## beta-Homoproline

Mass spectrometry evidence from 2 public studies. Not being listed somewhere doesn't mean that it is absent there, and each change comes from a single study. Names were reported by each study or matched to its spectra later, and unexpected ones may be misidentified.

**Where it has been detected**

  blood plasma (Homo sapiens)  1 study
  A549 cells (Homo sapiens)  1 study
  A549 cells (Homo sapiens with Rickettsia parkeri)  1 study